Title: Ethylmalonyl-CoA decarboxylase (C32E8.9), Caenorhabditis elegans

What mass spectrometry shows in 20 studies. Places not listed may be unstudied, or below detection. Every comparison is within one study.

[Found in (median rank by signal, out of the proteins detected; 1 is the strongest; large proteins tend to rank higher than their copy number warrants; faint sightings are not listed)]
- whole animal | #1600 of 4700 (4 studies, 1200 to 1700)
- whole organism | #1800 of 4100 (6 studies, 1200 to 2400)
- dauer larva | #1600 of 3100 (1 study)
- young adult | #2200 of 5200 (2 studies, 1400 to 3100)
- whole body | #2600 of 5100 (4 studies, 1500 to 3000)

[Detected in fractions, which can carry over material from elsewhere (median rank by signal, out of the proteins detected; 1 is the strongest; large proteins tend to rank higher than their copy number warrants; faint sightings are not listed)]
- whole-animal lysate, soluble fraction | #960 of 4000 (1 study)

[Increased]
- adult day 5 vs adult day 1, in single whole adult Caenorhabditis elegans worms: 2.1x (n=11)
- day 5 vs day 1 of adulthood, wild type, in whole adult C. elegans worms: 2x (n=4)
- vhl-1(ok161) mutant vs wild type, in young adult Caenorhabditis elegans worms: 2.3x (n=3)

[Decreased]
- L3 larvae (exiting dauer) vs dauer larvae, in whole daf-2(e1370) mutant Caenorhabditis elegans larvae: 3.9x (n=3)
- day 6 vs day 0, wild type, in insoluble protein aggregates from Caenorhabditis elegans: 2x (n=3)
- ufd-3 mutant vs wild type, in whole Caenorhabditis elegans worms: 1.5x (n=3)
- 200 µg/mL silica nanoparticles vs water mock control, in whole 4-day-old adult Caenorhabditis elegans EG1285 unc-47p::GFP GABAergic reporter worms: 1.5x (n=6)